Title: Proteome of human HEK293 cells expressing Halo-tagged GSK3β under DMSO vehicle [1-301 of 2717]

Human HEK293 cells were transiently transfected with a Halo-tagged form of the kinase GSK3β. The next day they received DMSO vehicle for 24 hours, serving as the control for a PRMT3-recruiting methylarginine-targeting chimera (MrTAC). Whole cells were lysed in RIPA buffer and analysed by label-free proteomics.

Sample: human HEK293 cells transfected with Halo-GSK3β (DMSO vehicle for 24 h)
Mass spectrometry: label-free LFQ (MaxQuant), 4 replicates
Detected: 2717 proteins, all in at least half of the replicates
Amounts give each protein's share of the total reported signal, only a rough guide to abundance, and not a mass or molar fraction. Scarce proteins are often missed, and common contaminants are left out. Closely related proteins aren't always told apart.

Histone H4 (H4C1): 5.8%; Histone H2A type 2-A (H2AC18/H2AC11/H2AC14/…): 5.7%; Histone H2B type 1-H (H2BC9/H2BC13): 5.2%; Actin, cytoplasmic 2 (ACTG1): 3%; Elongation factor 1-alpha 1 (EEF1A1/EEF1A1P5): 2.7%; Histone H3.1 (H3C1/H3-4/H3-5): 2.6%; Heat shock 70 kDa protein 1A (HSPA1A/HSPA1B): 1.6%; Glyceraldehyde-3-phosphate dehydrogenase (GAPDH): 1.5%; Alpha-enolase (ENO1): 1.3%; Peptidyl-prolyl cis-trans isomerase A (PPIA): 0.95%; Heat shock protein HSP 90-alpha (HSP90AA1): 0.94%; L-lactate dehydrogenase A chain (LDHA): 0.86%; Nucleoside diphosphate kinase A (NME1): 0.83%.
Tubulin alpha-1A chain (TUBA1A/TUBA3D/TUBA3C/…): 0.79%; Histone H1.2 (H1-2): 0.71%; Histone H2B type 1-B (H2BC3/H2BC21/H2BC17/…): 0.68%; Tubulin beta-4B chain (TUBB4B): 0.66%; Pyruvate kinase PKM (PKM): 0.65%; Profilin-1 (PFN1): 0.6%; Peroxiredoxin-1 (PRDX1): 0.53%; Heat shock protein HSP 90-beta (HSP90AB1): 0.53%; Heat shock cognate 71 kDa protein (HSPA8): 0.51%; Eukaryotic initiation factor 4A-I (EIF4A1): 0.48%; Exportin-2 (CSE1L): 0.46%; Tubulin alpha-1B chain (TUBA1B/TUBA4A): 0.45%; Fructose-bisphosphate aldolase A (ALDOA): 0.44%.
14-3-3 protein epsilon (YWHAE): 0.44%; Vimentin (VIM): 0.42%; L-lactate dehydrogenase B chain (LDHB): 0.4%; Elongation factor 2 (EEF2): 0.39%; Tubulin beta chain (TUBB): 0.38%; ADP/ATP translocase 3 (SLC25A6): 0.37%; Actin, alpha cardiac muscle 1 (ACTC1/ACTA1/ACTA2/…): 0.36%; Macrophage migration inhibitory factor (MIF): 0.35%; Heterogeneous nuclear ribonucleoproteins C1/C2 (HNRNPC/HNRNPCL1/HNRNPCL3/…): 0.31%; Large ribosomal subunit protein P2 (RPLP2): 0.31%; Cofilin-1 (CFL1): 0.29%; Heterogeneous nuclear ribonucleoprotein A1 (HNRNPA1/HNRNPA1L3/HNRNPA1L2): 0.29%; 60 kDa heat shock protein, mitochondrial (HSPD1): 0.28%.
Tubulin beta-2B chain (TUBB2B): 0.26%; GTP-binding nuclear protein Ran (RAN): 0.25%; Transgelin-2 (TAGLN2): 0.25%; Small ubiquitin-related modifier 2 (SUMO2): 0.25%; Nucleolin (NCL): 0.24%; Large ribosomal subunit protein eL22 (RPL22): 0.24%; Creatine kinase B-type (CKB): 0.23%; Large ribosomal subunit protein eL30 (RPL30): 0.23%; Small ribosomal subunit protein uS2 (RPSA/RPSA2): 0.23%; Elongation factor 1-gamma (EEF1G): 0.22%; 14-3-3 protein zeta/delta (YWHAZ): 0.22%; Poly(rC)-binding protein 2 (PCBP2): 0.22%; Heterogeneous nuclear ribonucleoprotein U (HNRNPU): 0.22%.
ATP synthase F(1) complex subunit beta, mitochondrial (ATP5F1B): 0.22%; Large ribosomal subunit protein eL18 (RPL18): 0.21%; Large ribosomal subunit protein uL11 (RPL12): 0.21%; Eukaryotic translation initiation factor 5A-1 (EIF5A/EIF5AL1/EIF5A2): 0.21%; Heterogeneous nuclear ribonucleoprotein K (HNRNPK): 0.2%; Large ribosomal subunit protein uL30 (RPL7): 0.2%; Large ribosomal subunit protein eL14 (RPL14): 0.19%; Phosphoglycerate kinase 1 (PGK1): 0.19%; Small ribosomal subunit protein eS25 (RPS25): 0.19%; Large ribosomal subunit protein eL8 (RPL7A): 0.19%; Small ribosomal subunit protein uS9 (RPS16): 0.19%; Small ribosomal subunit protein uS13 (RPS18): 0.19%; Large ribosomal subunit protein uL13m (MRPL13): 0.19%.
Glucose-6-phosphate isomerase (GPI): 0.18%; Small ribosomal subunit protein eS4, X isoform (RPS4X): 0.18%; Phosphoglycerate mutase 1 (PGAM1): 0.17%; Prostaglandin E synthase 3 (PTGES3): 0.17%; Malate dehydrogenase, mitochondrial (MDH2): 0.17%; T-complex protein 1 subunit theta (CCT8): 0.17%; Heterogeneous nuclear ribonucleoproteins A2/B1 (HNRNPA2B1): 0.17%; Moesin (MSN): 0.17%; Ubiquitin carboxyl-terminal hydrolase isozyme L1 (UCHL1): 0.17%; Large ribosomal subunit protein uL5 (RPL11): 0.17%; Small ribosomal subunit protein uS5 (RPS2): 0.16%; Small ribosomal subunit protein eS1 (RPS3A): 0.16%; Large ribosomal subunit protein uL18 (RPL5): 0.16%.
Small ribosomal subunit protein RACK1 (RACK1): 0.16%; Large ribosomal subunit protein uL4 (RPL4): 0.15%; Endoplasmic reticulum chaperone BiP (HSPA5): 0.15%; Probable ATP-dependent RNA helicase DDX17 (DDX17): 0.15%; Small ribosomal subunit protein uS15 (RPS13): 0.15%; High mobility group protein B1 (HMGB1): 0.15%; Large ribosomal subunit protein eL21 (RPL21): 0.15%; Small ribosomal subunit protein eS12 (RPS12): 0.15%; Small ribosomal subunit protein uS3 (RPS3): 0.15%; Large ribosomal subunit protein eL6 (RPL6): 0.15%; Large ribosomal subunit protein eL27 (RPL27): 0.15%; Small ribosomal subunit protein eS8 (RPS8): 0.15%; Small ribosomal subunit protein uS4 (RPS9): 0.15%.
Small ribosomal subunit protein uS17 (RPS11): 0.15%; Heterogeneous nuclear ribonucleoprotein D0 (HNRNPD): 0.15%; Heterogeneous nuclear ribonucleoprotein Q (SYNCRIP): 0.15%; Large ribosomal subunit protein uL2 (RPL8): 0.14%; Putative heat shock protein HSP 90-beta 2 (HSP90AB2P): 0.14%; Small nuclear ribonucleoprotein Sm D3 (SNRPD3): 0.14%; Calmodulin (calm1a): 0.14%; Poly(rC)-binding protein 1 (PCBP1): 0.14%; Small ribosomal subunit protein eS7 (RPS7): 0.14%; Lactoylglutathione lyase (GLO1): 0.14%; Large ribosomal subunit protein uL15 (RPL27A): 0.14%; T-complex protein 1 subunit gamma (CCT3): 0.14%; Myosin light polypeptide 6 (MYL6): 0.14%.
Small ribosomal subunit protein uS8 (rps15a): 0.13%; Endoplasmin (HSP90B1): 0.13%; Large ribosomal subunit protein eL15 (RPL15): 0.13%; Triosephosphate isomerase (TPI1): 0.13%; ATP synthase F(1) complex subunit alpha, mitochondrial (ATP5F1A): 0.13%; Large ribosomal subunit protein uL10 (RPLP0/RPLP0P6): 0.13%; Glutathione S-transferase P (GSTP1): 0.13%; Heterogeneous nuclear ribonucleoprotein H (HNRNPH1): 0.13%; Large ribosomal subunit protein eL32 (RPL32): 0.13%; Peroxiredoxin-2 (PRDX2): 0.13%; Stress-70 protein, mitochondrial (HSPA9): 0.13%; Polypyrimidine tract-binding protein 1 (PTBP1): 0.13%; 10 kDa heat shock protein, mitochondrial (HSPE1): 0.13%.
Transitional endoplasmic reticulum ATPase (VCP): 0.13%; Filamin-A (FLNA): 0.13%; Enhancer of rudimentary homolog (ERH): 0.13%; Small ribosomal subunit protein uS11 (RPS14): 0.12%; Elongation factor 1-beta (EEF1B2): 0.12%; Ubiquitin-like modifier-activating enzyme 1 (UBA1): 0.12%; Tubulin beta-8 chain (TUBB8): 0.12%; Non-selective voltage-gated ion channel VDAC1 (VDAC1): 0.12%; Nascent polypeptide-associated complex subunit alpha, muscle-specific form (NACA): 0.12%; Prohibitin 1 (PHB1): 0.12%; Large ribosomal subunit protein eL20 (RPL18A): 0.12%; Heterogeneous nuclear ribonucleoprotein M (HNRNPM): 0.12%; T-complex protein 1 subunit alpha (TCP1): 0.12%.
ADP-ribosylation factor 4 (ARF4): 0.12%; Importin subunit beta-1 (KPNB1): 0.11%; Proliferation-associated protein 2G4 (PA2G4): 0.11%; Core histone macro-H2A.1 (MACROH2A1): 0.11%; Annexin A5 (ANXA5): 0.11%; T-complex protein 1 subunit delta (CCT4): 0.11%; Solute carrier family 25 member 3 (SLC25A3): 0.11%; Small ribosomal subunit protein eS6 (RPS6): 0.11%; X-ray repair cross-complementing protein 6 (XRCC6): 0.11%; Large ribosomal subunit protein uL14 (RPL23): 0.11%; Large ribosomal subunit protein eL13 (RPL13): 0.11%; Peptidyl-prolyl cis-trans isomerase B (PPIB): 0.11%; Non-POU domain-containing octamer-binding protein (NONO): 0.11%.
T-complex protein 1 subunit zeta (CCT6A): 0.11%; Large ribosomal subunit protein uL29 (RPL35): 0.11%; Small ribosomal subunit protein eS27 (RPS27): 0.11%; Peroxiredoxin-6 (PRDX6): 0.11%; Peptidyl-prolyl cis-trans isomerase FKBP4 (FKBP4): 0.11%; Keratin, type II cytoskeletal 8 (KRT8): 0.11%; Adenosylhomocysteinase (AHCY): 0.11%; Ubiquitin-ribosomal protein eS31 fusion protein (RPS27A): 0.11%; Large ribosomal subunit protein uL3 (RPL3): 0.1%; Serine/arginine-rich splicing factor 3 (SRSF3): 0.1%; Proliferating cell nuclear antigen (PCNA): 0.1%; Ran-specific GTPase-activating protein (RANBP1): 0.1%; Myosin-9 (MYH9): 0.1%.
Heterogeneous nuclear ribonucleoprotein A3 (HNRNPA3): 0.1%; ADP/ATP translocase 2 (SLC25A5): 0.1%; Phosphatidylethanolamine-binding protein 1 (PEBP1): 0.1%; Fatty acid synthase (FASN): 0.1%; Spliceosome RNA helicase DDX39B (DDX39B): 0.1%; Ras-related protein Rab-1A (RAB1A): 0.1%; T-complex protein 1 subunit eta (CCT7): 0.1%; Non-selective voltage-gated ion channel VDAC2 (VDAC2): 0.099%; ATP-dependent RNA helicase A (DHX9): 0.098%; Ras-related protein Rab-6A (RAB6A): 0.098%; Interleukin enhancer-binding factor 2 (ILF2): 0.096%; Small ribosomal subunit protein uS12 (RPS23): 0.096%; Polyadenylate-binding protein 1 (PABPC1): 0.095%.
Large ribosomal subunit protein eL36 (RPL36): 0.094%; Myosin regulatory light chain 12A (MYL12A/MYL12B/MYL9): 0.094%; Malate dehydrogenase, cytoplasmic (MDH1): 0.094%; Heat shock 70 kDa protein 4 (HSPA4): 0.093%; Protein disulfide-isomerase A3 (PDIA3): 0.093%; Y-box-binding protein 1 (YBX1): 0.093%; Large ribosomal subunit protein eL24 (RPL24): 0.091%; Serine/arginine-rich splicing factor 2 (SRSF2): 0.091%; 14-3-3 protein sigma (SFN): 0.091%, detected in 2 of 4; Small ribosomal subunit protein eS26 (RPS26/RPS26P11): 0.091%; T-complex protein 1 subunit beta (CCT2): 0.09%; Clathrin heavy chain 1 (CLTC): 0.09%; X-ray repair cross-complementing protein 5 (XRCC5): 0.09%.
Large ribosomal subunit protein uL13 (RPL13A): 0.09%; Calreticulin (CALR): 0.09%; Polyadenylate-binding protein 4 (PABPC4): 0.09%; Heterogeneous nuclear ribonucleoprotein L (HNRNPL): 0.089%; ATP-dependent RNA helicase DDX3X (DDX3X/DDX3Y): 0.089%; Splicing factor, proline- and glutamine-rich (SFPQ): 0.089%; THO complex subunit 4 (ALYREF): 0.088%; Citrate synthase, mitochondrial (CS): 0.088%; Poly [ADP-ribose] polymerase 1 (PARP1): 0.088%; Large ribosomal subunit protein uL22 (RPL17): 0.088%; Serine hydroxymethyltransferase, mitochondrial (SHMT2): 0.086%; Small ribosomal subunit protein eS17 (RPS17): 0.086%; Prohibitin-2 (PHB2): 0.086%.
Large ribosomal subunit protein eL33 (RPL35A): 0.086%; Superoxide dismutase [Cu-Zn] (SOD1): 0.085%; Annexin A2 (ANXA2/ANXA2P2): 0.085%; Large ribosomal subunit protein uL1 (RPL10A): 0.084%; Cytochrome c (CYCS): 0.083%; Dynein light chain 1, cytoplasmic (DYNLL1): 0.083%; Large ribosomal subunit protein uL6 (RPL9): 0.083%; Small ribosomal subunit protein uS10 (RPS20): 0.082%; T-complex protein 1 subunit epsilon (CCT5): 0.082%; Fascin (FSCN1): 0.08%; Large ribosomal subunit protein uL24 (RPL26/RPL26L1): 0.08%; Prelamin-A/C (LMNA): 0.08%; Importin subunit alpha-1 (KPNA2): 0.079%.
Large ribosomal subunit protein eL34 (RPL34): 0.079%; Serine/arginine-rich splicing factor 6 (SRSF6): 0.077%; Protein disulfide-isomerase A6 (PDIA6): 0.077%; Nucleoside diphosphate kinase B (NME2): 0.077%; Calnexin (CANX): 0.077%; Proteasome subunit alpha type-7 (PSMA7): 0.076%; Small ribosomal subunit protein eS19 (RPS19): 0.076%; Keratin, type I cytoskeletal 18 (KRT18): 0.076%; Thioredoxin-dependent peroxide reductase, mitochondrial (PRDX3): 0.076%; Thioredoxin (TXN): 0.075%; D-3-phosphoglycerate dehydrogenase (PHGDH): 0.075%; ADP-ribosylation factor 3 (ARF3/ARF1): 0.074%; Large ribosomal subunit protein eL43 (RPL37A): 0.074%.
Parkinson disease protein 7 (PARK7): 0.074%; RNA-binding motif protein, X chromosome (RBMX): 0.073%; Annexin A1 (ANXA1): 0.073%; Cell division control protein 42 homolog (CDC42): 0.073%; Rab GDP dissociation inhibitor beta (GDI2): 0.072%; Small ribosomal subunit protein eS24 (RPS24): 0.072%; RNA-binding protein FUS (FUS): 0.072%; Large ribosomal subunit protein uL23 (RPL23A): 0.072%; Large ribosomal subunit protein eL28 (RPL28): 0.071%; Small nuclear ribonucleoprotein Sm D1 (SNRPD1): 0.071%; Chloride intracellular channel protein 1 (CLIC1): 0.071%; Small nuclear ribonucleoprotein Sm D2 (SNRPD2): 0.071%; Transcription intermediary factor 1-beta (TRIM28): 0.071%.
Elongation factor Tu, mitochondrial (TUFM): 0.07%; Inorganic pyrophosphatase (PPA1): 0.067%; Large ribosomal subunit protein eL38 (RPL38): 0.067%; Signal recognition particle 9 kDa protein (SRP9): 0.067%; Rho GDP-dissociation inhibitor 1 (ARHGDIA): 0.066%; Transaldolase (TALDO1): 0.066%; Protein arginine N-methyltransferase 1 (Prmt1): 0.066%; Matrin-3 (MATR3): 0.066%; Histone-binding protein RBBP7 (RBBP7): 0.066%; Glucosidase 2 subunit beta (PRKCSH): 0.066%; Eukaryotic initiation factor 4A-III (EIF4A3): 0.064%; Ras-related C3 botulinum toxin substrate 1 (RAC1/RAC2): 0.064%; Interleukin enhancer-binding factor 3 (ILF3): 0.064%.
Protein disulfide-isomerase (P4HB): 0.063%; Protein disulfide-isomerase A4 (PDIA4): 0.063%; ATP synthase F(1) complex subunit gamma, mitochondrial (ATP5F1C): 0.062%; Proteasome subunit beta type-5 (PSMB5): 0.061%; Acetyl-CoA acetyltransferase, cytosolic (ACAT2): 0.061%; ELAV-like protein 1 (ELAVL1): 0.061%; Heterogeneous nuclear ribonucleoprotein A/B (HNRNPAB): 0.06%; Proteasome subunit alpha type-5 (PSMA5): 0.06%; Lysosome-associated membrane glycoprotein 2 (LAMP2): 0.06%; Heterogeneous nuclear ribonucleoprotein R (HNRNPR): 0.06%; Large ribosomal subunit protein eL31 (RPL31): 0.059%, detected in 2 of 4; Adenosine 5'-monophosphoramidase HINT1 (HINT1): 0.059%; Ubiquitin domain-containing protein UBFD1 (UBFD1): 0.059%.
Alpha-actinin-4 (ACTN4): 0.059%; Transcription factor BTF3 (BTF3): 0.059%; Large ribosomal subunit protein uL16 (RPL10): 0.059%; Proteasome subunit alpha type-3 (PSMA3): 0.059%; Nucleophosmin (NPM1): 0.058%; Activated RNA polymerase II transcriptional coactivator p15 (SUB1): 0.058%; Ornithine aminotransferase, mitochondrial (OAT): 0.058%; Acidic leucine-rich nuclear phosphoprotein 32 family member A (ANP32A): 0.058%; 3-hydroxyacyl-CoA dehydrogenase type-2 (HSD17B10): 0.057%; Bifunctional phosphoribosylaminoimidazole carboxylase/phosphoribosylaminoimidazole succinocarboxamide synthetase (PAICS): 0.057%; Leucine-rich repeat-containing protein 59 (LRRC59): 0.057%; Peptidyl-prolyl cis-trans isomerase FKBP1A (FKBP1A): 0.056%; Small ribosomal subunit protein uS7 (RPS5): 0.056%.
Small nuclear ribonucleoprotein-associated proteins B and B' (SNRPB/SNRPN): 0.056%; 6-phosphogluconate dehydrogenase, decarboxylating (PGD): 0.056%; Plastin-3 (PLS3): 0.056%; Serine/threonine-protein phosphatase 2A 65 kDa regulatory subunit A alpha isoform (PPP2R1A): 0.056%; 26S proteasome non-ATPase regulatory subunit 2 (PSMD2): 0.056%; Insulin-like growth factor 2 mRNA-binding protein 1 (IGF2BP1): 0.056%; D-dopachrome decarboxylase (DDT/DDTL): 0.055%; Ras-related protein Rab-5C (RAB5C): 0.055%; Protein-L-isoaspartate(D-aspartate) O-methyltransferase (PCMT1): 0.055%; ATP-citrate synthase (ACLY): 0.055%; ATP synthase peripheral stalk subunit OSCP, mitochondrial (ATP5PO): 0.055%; Heterogeneous nuclear ribonucleoprotein A0 (HNRNPA0): 0.055%; Transforming protein RhoA (RHOA): 0.055%.
Serine/arginine-rich splicing factor 7 (SRSF7): 0.055%; Pre-mRNA-processing factor 19 (PRPF19): 0.054%; Tropomyosin alpha-4 chain (TPM4): 0.054%; Ras-related protein Rab-11B (RAB11B/RAB11A): 0.054%; Programmed cell death protein 5 (PDCD5): 0.054%; Probable ATP-dependent RNA helicase DDX5 (DDX5): 0.054%; Small COPII coat GTPase SAR1A (SAR1A): 0.053%; Hsc70-interacting protein (ST13/ST13P4/ST13P5): 0.053%; S-adenosylmethionine synthase isoform type-2 (MAT2A): 0.053%; Lupus La protein (SSB): 0.052%; Phosphoserine aminotransferase (PSAT1): 0.052%; Proteasome subunit alpha type-6 (PSMA6): 0.052%; Complement component 1 Q subcomponent-binding protein, mitochondrial (C1QBP): 0.052%.
SUMO-activating enzyme subunit 2 (UBA2): 0.052%; U1 small nuclear ribonucleoprotein A (SNRPA): 0.052%.

The most abundant proteins are core histones, cytoplasmic actin, EEF1A1, HSP70/HSP90 chaperones and glycolytic enzymes, a typical profile for a cultured human cell lysate. The cells overexpress exogenous GSK3β, which may shift some signalling-related proteins relative to untransfected HEK293 cells.